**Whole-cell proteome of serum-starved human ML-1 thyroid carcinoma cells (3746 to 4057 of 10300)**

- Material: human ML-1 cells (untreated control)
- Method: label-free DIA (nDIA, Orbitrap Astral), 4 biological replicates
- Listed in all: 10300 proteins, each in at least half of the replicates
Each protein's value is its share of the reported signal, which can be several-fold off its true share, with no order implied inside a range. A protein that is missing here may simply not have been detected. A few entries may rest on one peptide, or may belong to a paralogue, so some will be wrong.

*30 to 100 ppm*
gene	protein id	description
C8orf82	Q6P1X6	UPF0598 protein C8orf82
DPF2	Q92785	Zinc finger protein ubi-d4
LMCD1	Q9NZU5	LIM and cysteine-rich domains protein 1
QSOX2	Q6ZRP7	Sulfhydryl oxidase 2
TMEM14C	Q9P0S9	Transmembrane protein 14C

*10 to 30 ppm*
symbol	protein id	protein name
ABR	Q12979	Active breakpoint cluster region-related protein
ACADS	P16219	Short-chain specific acyl-CoA dehydrogenase, mitochondrial
ACOT8	O14734	Acyl-coenzyme A thioesterase 8
ACSF3	Q4G176	Malonate--CoA ligase ACSF3, mitochondrial
ACSS1	Q9NUB1	Acetyl-coenzyme A synthetase 2-like, mitochondrial
ACSS2	Q9NR19	Acetyl-coenzyme A synthetase, cytoplasmic
ACTR1B	P42025	Beta-centractin
ADA	P00813	Adenosine deaminase
ADAM9	Q13443	Disintegrin and metalloproteinase domain-containing protein 9
AGA	P20933	N(4)-(beta-N-acetylglucosaminyl)-L-asparaginase
AGTRAP	Q6RW13	Type-1 angiotensin II receptor-associated protein
AK5	Q9Y6K8	Adenylate kinase isoenzyme 5
AKAP17A	Q02040	A-kinase anchor protein 17A
AKT1	P31749	RAC-alpha serine/threonine-protein kinase
ALKBH5	Q6P6C2	RNA demethylase ALKBH5
ANAPC4	Q9UJX5	Anaphase-promoting complex subunit 4
ANK2	Q01484	Ankyrin-2
ANKMY2	Q8IV38	Ankyrin repeat and MYND domain-containing protein 2
ANKZF1	Q9H8Y5	tRNA endonuclease ANKZF1
ARAP1	Q96P48	Arf-GAP with Rho-GAP domain, ANK repeat and PH domain-containing protein 1
ARHGAP29	Q52LW3	Rho GTPase-activating protein 29
ARHGEF7	Q14155	Rho guanine nucleotide exchange factor 7
ARID2	Q68CP9	AT-rich interactive domain-containing protein 2
ASH2L	Q9UBL3	Set1/Ash2 histone methyltransferase complex subunit ASH2
ATG5	Q9H1Y0	Autophagy protein 5
ATP2C1	P98194	Calcium-transporting ATPase type 2C member 1
ATP5MC2	Q06055	ATP synthase F(0) complex subunit C2, mitochondrial
ATRX	P46100	Transcriptional regulator ATRX
AURKAIP1	Q9NWT8	Small ribosomal subunit protein mS38
BAK1	Q16611	Bcl-2 homologous antagonist/killer
BAZ1A	Q9NRL2	Bromodomain adjacent to zinc finger domain protein 1A
BCL2L1	Q07817	Bcl-2-like protein 1
BLOC1S1	P78537	Biogenesis of lysosome-related organelles complex 1 subunit 1
BRD1	O95696	Bromodomain-containing protein 1
C2CD5	Q86YS7	C2 domain-containing protein 5
CANT1	Q8WVQ1	Soluble calcium-activated nucleotidase 1
CBX8	Q9HC52	Chromobox protein homolog 8
CD58	P19256	Lymphocyte function-associated antigen 3
CD99L2	Q8TCZ2	CD99 antigen-like protein 2
CDC40	O60508	Pre-mRNA-processing factor 17
CDC42EP1	Q00587	Cdc42 effector protein 1
CDC42SE2	Q9NRR3	CDC42 small effector protein 2
CENPB	P07199	Major centromere autoantigen B
CENPF	P49454	Centromere protein F
CETN1	Q12798	Centrin-1
CFAP91	Q7Z4T9	Cilia- and flagella-associated protein 91
CGGBP1	Q9UFW8	CGG triplet repeat-binding protein 1
CGNL1	Q0VF96	Cingulin-like protein 1
CHD1	O14646	Chromodomain-helicase-DNA-binding protein 1
CMTR1	Q8N1G2	Cap-specific mRNA (nucleoside-2'-O-)-methyltransferase 1
CNOT7	Q9UIV1	CCR4-NOT transcription complex subunit 7
COG2	Q14746	Conserved oligomeric Golgi complex subunit 2
COG3	Q96JB2	Conserved oligomeric Golgi complex subunit 3
COMMD5	Q9GZQ3	COMM domain-containing protein 5
COMMD9	Q9P000	COMM domain-containing protein 9
COQ5	Q5HYK3	2-methoxy-6-polyprenyl-1,4-benzoquinol methylase, mitochondrial
CPS1	P31327	Carbamoyl-phosphate synthase [ammonia], mitochondrial
CREBBP	Q92793	CREB-binding protein
CRNKL1	Q9BZJ0	Crooked neck-like protein 1
CROCC	Q5TZA2	Rootletin
CRYAB	P02511	Alpha-crystallin B chain
CTTNBP2NL	Q9P2B4	CTTNBP2 N-terminal-like protein
CUL7	Q14999	Cullin-7
CWC22	Q9HCG8	Pre-mRNA-splicing factor CWC22 homolog
DCAF7	P61962	DDB1- and CUL4-associated factor 7
DDX28	Q9NUL7	Probable ATP-dependent RNA helicase DDX28
DEGS1	O15121	Sphingolipid delta(4)-desaturase DES1
DHODH	Q02127	Dihydroorotate dehydrogenase (quinone), mitochondrial
DHRS7B	Q6IAN0	Dehydrogenase/reductase SDR family member 7B
DHX16	O60231	Pre-mRNA-splicing factor ATP-dependent RNA helicase DHX16
DNAJC12	Q9UKB3	DnaJ homolog subfamily C member 12
DNAJC17	Q9NVM6	DnaJ homolog subfamily C member 17
DPH1	Q9BZG8	2-(3-amino-3-carboxypropyl)histidine synthase subunit 1
DUS2	Q9NX74	tRNA-dihydrouridine(20) synthase [NAD(P)+]-like
EED	O75530	Polycomb protein EED
ELOA	Q14241	Elongin-A
ELOVL5	Q9NYP7	Very long chain fatty acid elongase 5
ELP2	Q6IA86	Elongator complex protein 2
EMC4	Q5J8M3	ER membrane protein complex subunit 4
EPB41	P11171	Protein 4.1
EPM2A	B3EWF7	Laforin, isoform 9
ERI3	O43414	ERI1 exoribonuclease 3
EXOSC8	Q96B26	Exosome complex component RRP43
FAM168B	A1KXE4	Myelin-associated neurite-outgrowth inhibitor
FAM177A1	Q8N128	Protein FAM177A1
FAM234A	Q9H0X4	Protein FAM234A
FANCI	Q9NVI1	Fanconi anemia group I protein
FAR1	Q8WVX9	Fatty acyl-CoA reductase 1
FGF2	P09038	Fibroblast growth factor 2
FOCAD	Q5VW36	Focadhesin
FTSJ1	Q9UET6	tRNA (cytidine(32)/guanosine(34)-2'-O)-methyltransferase
FUCA2	Q9BTY2	Plasma alpha-L-fucosidase
GAMT	Q14353	Guanidinoacetate N-methyltransferase
GATAD2A	Q86YP4	Transcriptional repressor p66-alpha
GEMIN2	O14893	Gem-associated protein 2
GLE1	Q53GS7	mRNA export factor GLE1
GNPDA2	Q8TDQ7	Glucosamine-6-phosphate deaminase 2
GOLPH3L	Q9H4A5	Golgi phosphoprotein 3-like
GPALPP1	Q8IXQ4	GPALPP motifs-containing protein 1
GPHN	Q9NQX3	Gephyrin
GPNMB	Q14956	Transmembrane glycoprotein NMB
GPR107	Q5VW38	Protein GPR107
GRN	P28799	Progranulin
GSTZ1	O43708	Maleylacetoacetate isomerase
GTPBP1	O00178	GTP-binding protein 1
GTPBP10	A4D1E9	GTP-binding protein 10
HECW2	Q9P2P5	E3 ubiquitin-protein ligase HECW2
HERC2	O95714	E3 ubiquitin-protein ligase HERC2
HIF1AN	Q9NWT6	Hypoxia-inducible factor 1-alpha inhibitor
HLTF	Q14527	Helicase-like transcription factor
HOMER3	Q9NSC5	Homer protein homolog 3
HOOK3	Q86VS8	Protein Hook homolog 3
HSBP1	O75506	Heat shock factor-binding protein 1
ICMT	O60725	Protein-S-isoprenylcysteine O-methyltransferase
IKBKG	Q9Y6K9	NF-kappa-B essential modulator
INF2	Q27J81	Inverted formin-2
INPPL1	O15357	Phosphatidylinositol 3,4,5-trisphosphate 5-phosphatase 2
INTS1	Q8N201	Integrator complex subunit 1
IREB2	P48200	Iron-responsive element-binding protein 2
ISCU	Q9H1K1	Iron-sulfur cluster assembly enzyme ISCU
ITGAE	P38570	Integrin alpha-E
ITPRIP	Q8IWB1	Inositol 1,4,5-trisphosphate receptor-interacting protein
KCTD14	Q9BQ13	BTB/POZ domain-containing protein KCTD14
KIAA0319L	Q8IZA0	Dyslexia-associated protein KIAA0319-like protein
KIAA1191	Q96A73	Putative monooxygenase p33MONOX
KIF13A	Q9H1H9	Kinesin-like protein KIF13A
KIF2C	Q99661	Kinesin-like protein KIF2C
KIFBP	Q96EK5	KIF-binding protein
KNTC1	P50748	Kinetochore-associated protein 1
KRT81	Q14533	Keratin, type II cuticular Hb1
LAMA5	O15230	Laminin subunit alpha-5
LGALS8	O00214	Galectin-8
LIMCH1	Q9UPQ0	LIM and calponin homology domains-containing protein 1
LRRC20	Q8TCA0	Leucine-rich repeat-containing protein 20
LRRC8A	Q8IWT6	Volume-regulated anion channel subunit LRRC8A
LRSAM1	Q6UWE0	E3 ubiquitin-protein ligase LRSAM1
LYRM4	Q9HD34	LYR motif-containing protein 4
LZTFL1	Q9NQ48	Leucine zipper transcription factor-like protein 1
MAL2	Q969L2	Protein MAL2
MAP3K2	Q9Y2U5	Mitogen-activated protein kinase kinase kinase 2
MAP3K20	Q9NYL2	Mitogen-activated protein kinase kinase kinase 20
MAPK10	P53779	Mitogen-activated protein kinase 10
MAPKAPK2	P49137	MAP kinase-activated protein kinase 2
MDP1	Q86V88	Magnesium-dependent phosphatase 1
METTL16	Q86W50	RNA N(6)-adenosine-methyltransferase METTL16
MFN1	Q8IWA4	Mitofusin-1
MGAT1	P26572	Alpha-1,3-mannosyl-glycoprotein 2-beta-N-acetylglucosaminyltransferase
MGME1	Q9BQP7	Mitochondrial genome maintenance exonuclease 1
MIA2	Q96PC5	Melanoma inhibitory activity protein 2
MICAL1	Q8TDZ2	[F-actin]-monooxygenase MICAL1
MOSPD2	Q8NHP6	Motile sperm domain-containing protein 2
MRPL27	Q9P0M9	Large ribosomal subunit protein bL27m
MRPS11	P82912	Small ribosomal subunit protein uS11m
MRPS12	O15235	Small ribosomal subunit protein uS12m
MRPS30	Q9NP92	Large ribosomal subunit protein mL65
MRPS5	P82675	Small ribosomal subunit protein uS5m
MT-ND4	P03905	NADH-ubiquinone oxidoreductase chain 4
MT-ND5	P03915	NADH-ubiquinone oxidoreductase chain 5
MTA1	Q13330	Metastasis-associated protein MTA1
MXRA5	Q9NR99	Matrix-remodeling-associated protein 5
MYCBP2	O75592	E3 ubiquitin-protein ligase MYCBP2
MYO5A	Q9Y4I1	Unconventional myosin-Va
NDC1	Q9BTX1	Nucleoporin NDC1
NDRG2	Q9UN36	Protein NDRG2
NFYA	P23511	Nuclear transcription factor Y subunit alpha
NHSL2	Q5HYW2	NHS-like protein 2
NOP10	Q9NPE3	H/ACA ribonucleoprotein complex subunit 3
NRCAM	Q92823	Neuronal cell adhesion molecule
NSUN4	Q96CB9	5-cytosine rRNA methyltransferase NSUN4
NT5C	Q8TCD5	5'(3')-deoxyribonucleotidase, cytosolic type
NUBPL	Q8TB37	Iron-sulfur cluster transfer protein NUBPL
NUDT1	P36639	Oxidized purine nucleoside triphosphate hydrolase
NUDT16	Q96DE0	U8 snoRNA-decapping enzyme
OBSL1	O75147	Obscurin-like protein 1
ODR4	Q5SWX8	Protein odr-4 homolog
OPA3	Q9H6K4	Optic atrophy 3 protein
ORC2	Q13416	Origin recognition complex subunit 2
ORC4	O43929	Origin recognition complex subunit 4
OSBP2	Q969R2	Oxysterol-binding protein 2
OSBPL11	Q9BXB4	Oxysterol-binding protein-related protein 11
OTULIN	Q96BN8	Ubiquitin thioesterase otulin
PACS1	Q6VY07	Phosphofurin acidic cluster sorting protein 1
PALM2AKAP2	Q9Y2D5	PALM2-AKAP2 fusion protein
PAM	P19021	Peptidyl-glycine alpha-amidating monooxygenase
PANK4	Q9NVE7	4'-phosphopantetheine phosphatase
PARD6B	Q9BYG5	Partitioning defective 6 homolog beta
PARVB	Q9HBI1	Beta-parvin
PBRM1	Q86U86	Protein polybromo-1
PCSK1	P29120	Neuroendocrine convertase 1
PDCD2L	Q9BRP1	Programmed cell death protein 2-like
PDHX	O00330	Pyruvate dehydrogenase protein X component, mitochondrial
PGM2L1	Q6PCE3	Glucose 1,6-bisphosphate synthase
PHF2	O75151	Lysine-specific demethylase PHF2
PIEZO1	Q92508	Piezo-type mechanosensitive ion channel component 1
PIGU	Q9H490	GPI-anchor transamidase component PIGU
PIK3R1	P27986	Phosphatidylinositol 3-kinase regulatory subunit alpha
PIP4K2B	P78356	Phosphatidylinositol 5-phosphate 4-kinase type-2 beta
PLA2G15	Q8NCC3	Lysosomal phospholipase A and acyltransferase
POLR1E	Q9GZS1	DNA-directed RNA polymerase I subunit RPA49
POM121C	A8CG34	Nuclear envelope pore membrane protein POM 121C
PPFIBP2	Q8ND30	Liprin-beta-2
PPIP5K2	O43314	Inositol hexakisphosphate and diphosphoinositol-pentakisphosphate kinase 2
PPP1R14C	Q8TAE6	Protein phosphatase 1 regulatory subunit 14C
PPP2R1B	P30154	Serine/threonine-protein phosphatase 2A 65 kDa regulatory subunit A beta isoform
PPP6R1	Q9UPN7	Serine/threonine-protein phosphatase 6 regulatory subunit 1
PPP6R2	O75170	Serine/threonine-protein phosphatase 6 regulatory subunit 2
PRC1	O43663	Protein regulator of cytokinesis 1
PRIM1	P49642	DNA primase small subunit
PRKCB	P05771	Protein kinase C beta type
PRMT3	O60678	Protein arginine N-methyltransferase 3
PRNP	P04156	Major prion protein
PSME4	Q14997	Proteasome activator complex subunit 4
PTPN6	P29350	Tyrosine-protein phosphatase non-receptor type 6
PUM2	Q8TB72	Pumilio homolog 2
PURG	Q9UJV8	Purine-rich element-binding protein gamma
PXMP2	Q9NR77	Peroxisomal membrane protein 2
QPCTL	Q9NXS2	Glutaminyl-peptide cyclotransferase-like protein
RAB43	Q86YS6	Ras-related protein Rab-43
RAB6D	Q53S08	Ras-related protein Rab-6D
RABGAP1	Q9Y3P9	Rab GTPase-activating protein 1
RANBP10	Q6VN20	Ran-binding protein 10
RARS2	Q5T160	Probable arginine--tRNA ligase, mitochondrial
RBM47	A0AV96	RNA-binding protein 47
RBM5	P52756	RNA-binding protein 5
RCC1L	Q96I51	RCC1-like G exchanging factor-like protein
RDH13	Q8NBN7	Retinol dehydrogenase 13
RETREG3	Q86VR2	Reticulophagy regulator 3
RFX1	P22670	MHC class II regulatory factor RFX1
RNASET2	O00584	Ribonuclease T2
RRM2B	Q7LG56	Ribonucleoside-diphosphate reductase subunit M2 B
S100A16	Q96FQ6	Protein S100-A16
SAAL1	Q96ER3	Protein SAAL1
SBF1	O95248	Myotubularin-related protein 5
SCAF1	Q9H7N4	Splicing factor, arginine/serine-rich 19
SCO2	O43819	Protein SCO2 homolog, mitochondrial
SDHD	O14521	Succinate dehydrogenase [ubiquinone] cytochrome b small subunit, mitochondrial
SEC61G	P60059	Protein transport protein Sec61 subunit gamma
SEMA4B	Q9NPR2	Semaphorin-4B
SENP3	Q9H4L4	Sentrin-specific protease 3
SETD3	Q86TU7	Actin-histidine N-methyltransferase
SH3GLB2	Q9NR46	Endophilin-B2
SLC25A15	Q9Y619	Mitochondrial ornithine transporter 1
SLC30A9	Q6PML9	Proton-coupled zinc antiporter SLC30A9, mitochondrial
SLC39A7	Q92504	Zinc transporter SLC39A7
SLC4A1AP	Q9BWU0	Kanadaptin
SLC4A2	P04920	Anion exchange protein 2
SLC67A1	Q96BI1	Solute carrier family 67 member A1
SLC7A6	Q92536	Y+L amino acid transporter 2
SMAP2	Q8WU79	Stromal membrane-associated protein 2
SMARCD2	Q92925	SWI/SNF-related matrix-associated actin-dependent regulator of chromatin subfamily D member 2
SMIM20	Q8N5G0	Small integral membrane protein 20
SNCB	Q16143	Beta-synuclein
SNX8	Q9Y5X2	Sorting nexin-8
SPAG1	Q07617	Sperm-associated antigen 1
SPECC1L	Q69YQ0	Cytospin-A
SPG21	Q9NZD8	Maspardin
SSR3	Q9UNL2	Translocon-associated protein subunit gamma
STAU2	Q9NUL3	Double-stranded RNA-binding protein Staufen homolog 2
STK3	Q13188	Serine/threonine-protein kinase 3
STRBP	Q96SI9	Spermatid perinuclear RNA-binding protein
STRN4	Q9NRL3	Striatin-4
TAB1	Q15750	TGF-beta-activated kinase 1 and MAP3K7-binding protein 1
TAMM41	Q96BW9	Phosphatidate cytidylyltransferase, mitochondrial
TBC1D5	Q92609	TBC1 domain family member 5
TEAD1	P28347	Transcriptional enhancer factor TEF-1
TFCP2	Q12800	Alpha-globin transcription factor CP2
THG1L	Q9NWX6	Probable tRNA(His) guanylyltransferase
THNSL1	Q8IYQ7	Threonine synthase-like 1
THOC5	Q13769	THO complex subunit 5
TIMM22	Q9Y584	Mitochondrial import inner membrane translocase subunit Tim22
TMA16	Q96EY4	Translation machinery-associated protein 16
TMUB2	Q71RG4	Transmembrane and ubiquitin-like domain-containing protein 2
TOM1L2	Q6ZVM7	TOM1-like protein 2
TP53BP2	Q13625	Apoptosis-stimulating of p53 protein 2
TRIM33	Q9UPN9	E3 ubiquitin-protein ligase TRIM33
TRIO	O75962	Triple functional domain protein
TRMT2A	Q8IZ69	tRNA (uracil-5-)-methyltransferase homolog A
TRNT1	Q96Q11	CCA tRNA nucleotidyltransferase 1, mitochondrial
TSSC4	Q9Y5U2	U5 small nuclear ribonucleoprotein TSSC4
TTC27	Q6P3X3	Tetratricopeptide repeat protein 27
TXNL4A	P83876	Thioredoxin-like protein 4A
UBE2G1	P62253	Ubiquitin-conjugating enzyme E2 G1
UBE2S	Q16763	Ubiquitin-conjugating enzyme E2 S
UBL7	Q96S82	Ubiquitin-like protein 7
UBR5	O95071	E3 ubiquitin-protein ligase UBR5
UNG	P13051	Uracil-DNA glycosylase
UXT	Q9UBK9	Protein UXT
VAT1L	Q9HCJ6	Synaptic vesicle membrane protein VAT-1 homolog-like
VPS13D	Q5THJ4	Intermembrane lipid transfer protein VPS13D
VPS28	Q9UK41	Vacuolar protein sorting-associated protein 28 homolog
VPS33B	Q9H267	Vacuolar protein sorting-associated protein 33B
VPS37A	Q8NEZ2	Vacuolar protein sorting-associated protein 37A
VTI1B	Q9UEU0	Vesicle transport through interaction with t-SNAREs homolog 1B
WASHC3	Q9Y3C0	WASH complex subunit 3
WDFY1	Q8IWB7	WD repeat and FYVE domain-containing protein 1
WNT4	P56705	Protein Wnt-4
YIPF4	Q9BSR8	Protein YIPF4
YIPF6	Q96EC8	Protein YIPF6
YTHDC1	Q96MU7	YTH domain-containing protein 1
YTHDF1	Q9BYJ9	YTH domain-containing family protein 1
ZC3H7A	Q8IWR0	Zinc finger CCCH domain-containing protein 7A
ZC3HAV1L	Q96H79	Zinc finger CCCH-type antiviral protein 1-like
ZC3HC1	Q86WB0	Zinc finger C3HC-type protein 1
ZCCHC8	Q6NZY4	Zinc finger CCHC domain-containing protein 8
ZNF598	Q86UK7	E3 ubiquitin-protein ligase ZNF598
ZNF70	Q9UC06	Zinc finger protein 70
ZNRD2	O60232	Protein ZNRD2